== phosphopyruvate hydratase (ENSRNOG00000065518), Rattus norvegicus ==

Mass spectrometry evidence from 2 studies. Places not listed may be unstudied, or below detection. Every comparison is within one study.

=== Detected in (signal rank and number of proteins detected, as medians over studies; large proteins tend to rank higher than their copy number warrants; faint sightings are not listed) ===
  bone marrow mesenchymal stromal cells — #130 of 7300 (1 study)
  skeletal muscle — #1600 of 3400 (1 study)
  testis — #2900 of 5600 (1 study)

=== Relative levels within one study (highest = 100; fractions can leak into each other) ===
  kidney 100, skeletal muscle 57, testis 29, lung 18

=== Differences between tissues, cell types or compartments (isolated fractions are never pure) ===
  Rattus norvegicus | lung vs kidney | 6-fold lower (n=4)
  Rattus norvegicus | leg muscle vs kidney | 1.6-fold lower (n=4)
  Rattus norvegicus | testis vs kidney | 3.3-fold lower (n=4)